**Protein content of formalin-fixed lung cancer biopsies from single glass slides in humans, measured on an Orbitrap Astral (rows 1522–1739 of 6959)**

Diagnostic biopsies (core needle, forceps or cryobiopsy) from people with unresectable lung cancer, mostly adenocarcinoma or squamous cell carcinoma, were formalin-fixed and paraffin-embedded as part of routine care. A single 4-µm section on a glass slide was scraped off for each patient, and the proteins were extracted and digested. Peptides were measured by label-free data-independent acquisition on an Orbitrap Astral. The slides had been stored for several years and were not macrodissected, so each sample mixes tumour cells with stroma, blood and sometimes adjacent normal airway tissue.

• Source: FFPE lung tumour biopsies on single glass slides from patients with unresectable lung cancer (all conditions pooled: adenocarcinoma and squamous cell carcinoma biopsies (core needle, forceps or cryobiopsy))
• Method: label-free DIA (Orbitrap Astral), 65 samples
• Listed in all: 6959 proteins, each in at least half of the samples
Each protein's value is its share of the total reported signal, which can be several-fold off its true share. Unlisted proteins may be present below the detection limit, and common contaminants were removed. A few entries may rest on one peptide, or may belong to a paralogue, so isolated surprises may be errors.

• SUGT1 Protein SGT1 homolog; 100 ppm
• ITGA2B Integrin alpha-IIb; 100 ppm, seen in 60 of 65
• RBM15B Putative RNA-binding protein 15B; 100 ppm, seen in 64 of 65
• AK3 GTP:AMP phosphotransferase AK3, mitochondrial; 100 ppm
• PCBD1 Pterin-4-alpha-carbinolamine dehydratase; 100 ppm
• ITGA5 Integrin alpha-5; 100 ppm, seen in 63 of 65
• SCAMP3 Secretory carrier-associated membrane protein 3; 100 ppm
• PABPN1 Polyadenylate-binding protein 2; 100 ppm, seen in 63 of 65
• ARL8A ADP-ribosylation factor-like protein 8A; 100 ppm, seen in 64 of 65
• PGK2 Phosphoglycerate kinase 2; 100 ppm
• PTPN1 Tyrosine-protein phosphatase non-receptor type 1; 100 ppm, seen in 64 of 65
• EIF5B Eukaryotic translation initiation factor 5B; 100 ppm
• DNASE2 Deoxyribonuclease-2-alpha; 100 ppm
• PFDN1 Prefoldin subunit 1; 100 ppm
• DSG2 Desmoglein-2; 100 ppm, seen in 64 of 65
• DDX23 Probable ATP-dependent RNA helicase DDX23; 100 ppm
• ECM1 Extracellular matrix protein 1; 100 ppm
• RNPS1 RNA-binding protein with serine-rich domain 1; 100 ppm, seen in 64 of 65
• PALMD Palmdelphin; 100 ppm
• TWF1 Twinfilin-1; 100 ppm
• HK2 Hexokinase-2; 100 ppm, seen in 64 of 65
• SMARCA5 SWI/SNF-related matrix-associated actin-dependent regulator of chromatin subfamily A member 5; 100 ppm, seen in 64 of 65
• BPGM Bisphosphoglycerate mutase; 100 ppm
• GSR Glutathione reductase, mitochondrial; 100 ppm
• TPR Nucleoprotein TPR; 100 ppm
• MCM5 DNA replication licensing factor MCM5; 100 ppm, seen in 63 of 65
• STING1 Stimulator of interferon genes protein; 100 ppm
• CPB2 Carboxypeptidase B2; 100 ppm, seen in 64 of 65
• C1R Complement C1r subcomponent; 100 ppm
• PCNP PEST proteolytic signal-containing nuclear protein; 100 ppm, seen in 64 of 65
• PSMD14 26S proteasome non-ATPase regulatory subunit 14; 100 ppm
• SH3GLB1 Endophilin-B1; 100 ppm
• ATOX1 Copper transport protein ATOX1; 100 ppm
• PGM3 Phosphoacetylglucosamine mutase; 99 ppm, seen in 64 of 65
• SLC25A13 Electrogenic aspartate/glutamate antiporter SLC25A13, mitochondrial; 99 ppm
• VPS4A Vacuolar protein sorting-associated protein 4A; 99 ppm, seen in 57 of 65
• SRSF10 Serine/arginine-rich splicing factor 10; 99 ppm, seen in 62 of 65
• AIP AH receptor-interacting protein; 99 ppm
• FAU Ubiquitin-like FUBI-ribosomal protein eS30 fusion protein; 99 ppm, seen in 64 of 65
• CSDE1 Cold shock domain-containing protein E1; 99 ppm
• GGCT Gamma-glutamylcyclotransferase; 99 ppm, seen in 63 of 65
• MTA2 Metastasis-associated protein MTA2; 99 ppm, seen in 64 of 65
• NCKAP1 Nck-associated protein 1; 99 ppm, seen in 64 of 65
• COL8A2 Collagen alpha-2(VIII) chain; 99 ppm, seen in 57 of 65
• C8A Complement component C8 alpha chain; 99 ppm, seen in 64 of 65
• LYN Tyrosine-protein kinase Lyn; 99 ppm
• QSOX1 Sulfhydryl oxidase 1; 98 ppm
• PTGFRN Prostaglandin F2 receptor negative regulator; 98 ppm
• DUSP3 Dual specificity protein phosphatase 3; 98 ppm
• PRPF8 Pre-mRNA-processing-splicing factor 8; 98 ppm
• CCAR1 Cell division cycle and apoptosis regulator protein 1; 98 ppm
• BST2 Bone marrow stromal antigen 2; 98 ppm
• EPB42 Protein 4.2; 98 ppm, seen in 61 of 65
• EDF1 Endothelial differentiation-related factor 1; 98 ppm, seen in 64 of 65
• DDT D-dopachrome decarboxylase; 98 ppm, seen in 47 of 65
• LMF2 Lipase maturation factor 2; 98 ppm, seen in 62 of 65
• IPO7 Importin-7; 98 ppm
• COL15A1 Collagen alpha-1(XV) chain; 98 ppm, seen in 64 of 65
• SUCLG1 Succinate--CoA ligase [ADP/GDP-forming] subunit alpha, mitochondrial; 98 ppm
• RRAS Ras-related protein R-Ras; 98 ppm, seen in 64 of 65
• TMX3 Protein disulfide-isomerase TMX3; 98 ppm
• TRIP6 Thyroid receptor-interacting protein 6; 97 ppm, seen in 62 of 65
• DNAJC3 DnaJ homolog subfamily C member 3; 97 ppm
• CTHRC1 Collagen triple helix repeat-containing protein 1; 97 ppm, seen in 63 of 65
• CDC5L Cell division cycle 5-like protein; 97 ppm
• DCXR L-xylulose reductase; 97 ppm
• USP7 Ubiquitin carboxyl-terminal hydrolase 7; 97 ppm
• BLMH Bleomycin hydrolase; 97 ppm
• CMPK1 UMP-CMP kinase; 96 ppm
• CMTM6 CKLF-like MARVEL transmembrane domain-containing protein 6; 96 ppm, seen in 61 of 65
• HEXA Beta-hexosaminidase subunit alpha; 96 ppm
• PYM1 Partner of Y14 and mago; 96 ppm
• CASP1 Caspase-1; 96 ppm
• SF1 Splicing factor 1; 96 ppm
• THRAP3 Thyroid hormone receptor-associated protein 3; 96 ppm
• SF3B4 Splicing factor 3B subunit 4; 96 ppm
• TSN Translin; 96 ppm
• ATP6V1D V-type proton ATPase subunit D; 96 ppm
• MUC5AC Mucin-5AC; 96 ppm, seen in 48 of 65
• TTN Titin; 96 ppm
• SKIC8 Superkiller complex protein 8; 96 ppm
• TIMP1 Metalloproteinase inhibitor 1; 96 ppm, seen in 64 of 65
• CAVIN3 Caveolae-associated protein 3; 96 ppm, seen in 63 of 65
• PLEK Pleckstrin; 96 ppm
• AGR3 Anterior gradient protein 3; 96 ppm, seen in 57 of 65
• DENR Density-regulated protein; 95 ppm
• PSMB2 Proteasome subunit beta type-2; 95 ppm
• PPL Periplakin; 95 ppm
• CRYZ Quinone oxidoreductase; 95 ppm
• TBCB Tubulin-folding cofactor B; 95 ppm
• UBTF Nucleolar transcription factor 1; 95 ppm, seen in 64 of 65
• IKBIP Inhibitor of nuclear factor kappa-B kinase-interacting protein; 95 ppm, seen in 63 of 65
• NCLN BOS complex subunit NCLN; 95 ppm
• GGH Gamma-glutamyl hydrolase; 95 ppm
• AP1G1 AP-1 complex subunit gamma-1; 95 ppm
• AIF1 Allograft inflammatory factor 1; 95 ppm, seen in 64 of 65
• GRPEL1 GrpE protein homolog 1, mitochondrial; 95 ppm
• ACOT13 Acyl-coenzyme A thioesterase 13; 95 ppm
• PICALM Phosphatidylinositol-binding clathrin assembly protein; 95 ppm
• UBA6 Ubiquitin-like modifier-activating enzyme 6; 94 ppm
• FIS1 Mitochondrial fission 1 protein; 94 ppm
• SRSF5 Serine/arginine-rich splicing factor 5; 94 ppm, seen in 63 of 65
• DHRS4 Dehydrogenase/reductase SDR family member 4; 94 ppm
• ACADS Short-chain specific acyl-CoA dehydrogenase, mitochondrial; 94 ppm, seen in 64 of 65
• TIPRL TIP41-like protein; 94 ppm
• WAS Actin nucleation-promoting factor WAS; 94 ppm
• ACTL6A Actin-like protein 6A; 94 ppm, seen in 64 of 65
• LAMA4 Laminin subunit alpha-4; 94 ppm, seen in 64 of 65
• SSR3 Translocon-associated protein subunit gamma; 93 ppm
• MSL1 Male-specific lethal 1 homolog; 93 ppm, seen in 59 of 65
• LAMA5 Laminin subunit alpha-5; 93 ppm, seen in 64 of 65
• KRAS GTPase KRas; 93 ppm
• NSUN2 RNA cytosine C(5)-methyltransferase NSUN2; 93 ppm, seen in 63 of 65
• PMM2 Phosphomannomutase 2; 93 ppm
• PFDN2 Prefoldin subunit 2; 93 ppm
• FAM120A Constitutive coactivator of PPAR-gamma-like protein 1; 93 ppm
• COX20 Cytochrome c oxidase assembly protein COX20, mitochondrial; 93 ppm, seen in 61 of 65
• GNS N-acetylglucosamine-6-sulfatase; 93 ppm
• PPP1R7 Protein phosphatase 1 regulatory subunit 7; 93 ppm
• RAB27A Ras-related protein Rab-27A; 93 ppm
• GLS Glutaminase kidney isoform, mitochondrial; 93 ppm
• KCNS2 Delayed-rectifier potassium channel regulatory subunit KCNS2; 93 ppm, seen in 59 of 65
• POF1B Protein POF1B; 93 ppm
• GSTM3 Glutathione S-transferase Mu 3; 92 ppm
• PDXDC1 Pyridoxal-dependent decarboxylase domain-containing protein 1; 92 ppm
• RAB35 Ras-related protein Rab-35; 92 ppm
• DPM3 Dolichol-phosphate mannosyltransferase subunit 3; 92 ppm
• EMC1 ER membrane protein complex subunit 1; 92 ppm, seen in 64 of 65
• LRP2 Low-density lipoprotein receptor-related protein 2; 92 ppm, seen in 60 of 65
• SEC24D Protein transport protein Sec24D; 92 ppm, seen in 63 of 65
• FMNL1 Formin-like protein 1; 92 ppm
• CLINT1 Clathrin interactor 1; 91 ppm
• NDUFS7 NADH dehydrogenase [ubiquinone] iron-sulfur protein 7, mitochondrial; 91 ppm
• JAM3 Junctional adhesion molecule C; 91 ppm, seen in 61 of 65
• LSP1 Lymphocyte-specific protein 1; 91 ppm
• STXBP2 Syntaxin-binding protein 2; 91 ppm
• CTBP2 C-terminal-binding protein 2; 91 ppm, seen in 64 of 65
• COL2A1 Collagen alpha-1(II) chain; 91 ppm, seen in 48 of 65
• MECP2 Methyl-CpG-binding protein 2; 91 ppm
• MXRA7 Matrix-remodeling-associated protein 7; 91 ppm, seen in 64 of 65
• ADH7 All-trans-retinol dehydrogenase [NAD(+)] ADH7; 91 ppm, seen in 58 of 65
• MSI2 RNA-binding protein Musashi homolog 2; 90 ppm, seen in 64 of 65
• ZC3HAV1 Zinc finger CCCH-type antiviral protein 1; 90 ppm
• PSMD1 26S proteasome non-ATPase regulatory subunit 1; 90 ppm
• HTATIP2 Protein HTATIP2; 90 ppm, seen in 64 of 65
• CTSA Lysosomal protective protein; 90 ppm
• FKBP9 Peptidyl-prolyl cis-trans isomerase FKBP9; 90 ppm
• CD38 ADP-ribosyl cyclase/cyclic ADP-ribose hydrolase 1; 90 ppm, seen in 61 of 65
• ALCAM CD166 antigen; 90 ppm, seen in 64 of 65
• KIF5B Kinesin-1 heavy chain; 90 ppm
• CD2AP CD2-associated protein; 90 ppm
• WBP11 WW domain-binding protein 11; 90 ppm, seen in 63 of 65
• TRIR Telomerase RNA component interacting RNase; 90 ppm, seen in 62 of 65
• RAB5A Ras-related protein Rab-5A; 90 ppm
• TMEM19 Transmembrane protein 19; 90 ppm, seen in 60 of 65
• DDX46 Probable ATP-dependent RNA helicase DDX46; 90 ppm
• MDM1 Nuclear protein MDM1; 90 ppm
• ME1 NADP-dependent malic enzyme; 90 ppm
• ECHDC1 Ethylmalonyl-CoA decarboxylase; 90 ppm
• BST1 ADP-ribosyl cyclase/cyclic ADP-ribose hydrolase 2; 90 ppm, seen in 64 of 65
• PITPNA Phosphatidylinositol transfer protein alpha isoform; 89 ppm
• UBAP2L Ubiquitin-associated protein 2-like; 89 ppm
• LONP1 Lon protease homolog, mitochondrial; 89 ppm
• NUDT5 ADP-sugar pyrophosphatase; 89 ppm
• DPP3 Dipeptidyl peptidase 3; 89 ppm
• P4HA1 Prolyl 4-hydroxylase subunit alpha-1; 89 ppm, seen in 63 of 65
• ETF1 Eukaryotic peptide chain release factor subunit 1; 89 ppm
• MRPS27 Small ribosomal subunit protein mS27; 89 ppm, seen in 64 of 65
• DDX6 Probable ATP-dependent RNA helicase DDX6; 89 ppm
• OLFML3 Olfactomedin-like protein 3; 89 ppm, seen in 62 of 65
• VWA1 von Willebrand factor A domain-containing protein 1; 89 ppm, seen in 64 of 65
• PRPF31 U4/U6 small nuclear ribonucleoprotein Prp31; 89 ppm, seen in 64 of 65
• TM9SF3 Transmembrane 9 superfamily member 3; 89 ppm
• TMED2 Transmembrane emp24 domain-containing protein 2; 89 ppm
• ADRM1 Proteasomal ubiquitin receptor ADRM1; 89 ppm
• FKBP5 Peptidyl-prolyl cis-trans isomerase FKBP5; 89 ppm
• NFKB1 Nuclear factor NF-kappa-B p105 subunit; 88 ppm, seen in 64 of 65
• CRTAP Cartilage-associated protein; 88 ppm, seen in 64 of 65
• BRI3BP BRI3-binding protein; 88 ppm, seen in 62 of 65
• HIBADH 3-hydroxyisobutyrate dehydrogenase, mitochondrial; 88 ppm, seen in 64 of 65
• ZFR Zinc finger RNA-binding protein; 88 ppm, seen in 63 of 65
• RAB8A Ras-related protein Rab-8A; 88 ppm, seen in 64 of 65
• UBE2L6 Ubiquitin/ISG15-conjugating enzyme E2 L6; 88 ppm
• VBP1 Prefoldin subunit 3; 88 ppm
• FAM98B Protein FAM98B; 87 ppm
• KPNA4 Importin subunit alpha-3; 87 ppm
• ARGLU1 Arginine and glutamate-rich protein 1; 87 ppm, seen in 63 of 65
• LUC7L2 Putative RNA-binding protein Luc7-like 2; 87 ppm, seen in 63 of 65
• FAM3C Protein FAM3C; 87 ppm, seen in 62 of 65
• CMAS N-acylneuraminate cytidylyltransferase; 87 ppm
• KPNA3 Importin subunit alpha-4; 87 ppm, seen in 63 of 65
• PLA2G2A Phospholipase A2, membrane associated; 87 ppm, seen in 59 of 65
• OXCT1 Succinyl-CoA:3-ketoacid coenzyme A transferase 1, mitochondrial; 87 ppm
• GBA1 Lysosomal acid glucosylceramidase; 86 ppm
• COPS2 COP9 signalosome complex subunit 2; 86 ppm
• ITGA1 Integrin alpha-1; 86 ppm, seen in 64 of 65
• ALDH1B1 Aldehyde dehydrogenase X, mitochondrial; 86 ppm
• ATAD3A ATPase family AAA domain-containing protein 3A; 86 ppm, seen in 63 of 65
• MCM4 DNA replication licensing factor MCM4; 86 ppm, seen in 63 of 65
• HTATSF1 17S U2 SnRNP complex component HTATSF1; 86 ppm, seen in 64 of 65
• MACROH2A2 Core histone macro-H2A.2; 86 ppm, seen in 63 of 65
• ZNF185 Zinc finger protein 185; 86 ppm
• NDUFS4 NADH dehydrogenase [ubiquinone] iron-sulfur protein 4, mitochondrial; 86 ppm, seen in 64 of 65
• SEC62 Translocation protein SEC62; 86 ppm
• JPT1 Jupiter microtubule associated homolog 1; 86 ppm, seen in 64 of 65
• THYN1 Thymocyte nuclear protein 1; 86 ppm, seen in 64 of 65
• DDX42 ATP-dependent RNA helicase DDX42; 85 ppm, seen in 64 of 65
• NCOA5 Nuclear receptor coactivator 5; 85 ppm
• ARHGEF2 Rho guanine nucleotide exchange factor 2; 85 ppm
• ABLIM1 Actin-binding LIM protein 1; 85 ppm, seen in 63 of 65
• OXSR1 Serine/threonine-protein kinase OSR1; 85 ppm
• CRKL Crk-like protein; 85 ppm
• ISYNA1 Inositol-3-phosphate synthase 1; 85 ppm
• DARS2 Aspartate--tRNA ligase, mitochondrial; 85 ppm
• ENO3 Beta-enolase; 85 ppm, seen in 62 of 65
• ALG5 Dolichyl-phosphate beta-glucosyltransferase; 85 ppm
• PREP Prolyl endopeptidase; 85 ppm
• ARHGEF1 Rho guanine nucleotide exchange factor 1; 85 ppm